# Macaca mulatta GC (Vitamin D-binding protein)

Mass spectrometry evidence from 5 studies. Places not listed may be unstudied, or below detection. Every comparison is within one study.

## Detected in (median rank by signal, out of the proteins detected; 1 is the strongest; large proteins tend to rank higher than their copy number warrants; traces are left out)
seminal plasma  #33 of 1600 (1 study)
cerebrospinal fluid  #23 of 750 (1 study)
uterus  #180 of 4800 (1 study)
skin of back  #190 of 5300 (1 study)
ovary  #190 of 4400 (1 study)
thyroid gland  #200 of 5000 (1 study)
carotid artery  #190 of 4500 (1 study)
femoral vein  #170 of 3300 (1 study)
aortic arch  #210 of 4800 (1 study)
facial skin  #210 of 3400 (1 study)
femoral artery  #230 of 3500 (1 study)
lung  #450 of 6200 (1 study)
cecum  #530 of 6500 (1 study)
fallopian tube  #540 of 6400 (1 study)
heart  #390 of 3300 (1 study)
stomach  #560 of 6600 (1 study)
adrenal gland  #670 of 7100 (1 study)
pituitary gland  #690 of 7200 (1 study)
kidney  #680 of 5900 (1 study)
thymus  #780 of 6800 (1 study)
ileocecum  #710 of 5300 (1 study)
duodenum  #820 of 5900 (1 study)
liver  #770 of 4900 (1 study)
spleen  #1200 of 6400 (1 study)
skeletal muscle  #690 of 2000 (1 study)
pancreas  #1300 of 5300 (1 study)
frontal pole  #3600 of 6000 (1 study)
hypothalamus  #3700 of 6100 (1 study)

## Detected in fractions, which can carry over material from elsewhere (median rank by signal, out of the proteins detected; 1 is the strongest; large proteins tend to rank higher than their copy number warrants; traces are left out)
amniotic fluid, depleted of abundant proteins  #5 of 1300 (1 study)
blood plasma, depleted of abundant proteins  #5 of 300 (1 study)

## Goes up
lung of female rhesus macaques | elderly (23-27 years) vs juvenile (3 years) | 2.6-fold (n=4)

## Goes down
albumin-depleted amniotic fluid from pregnant rhesus macaques | gestation day 110 vs day 85 | 1.6-fold (n=7)
albumin-depleted amniotic fluid from pregnant rhesus macaques | gestation day 135 vs day 85 | 1.6-fold (n=7)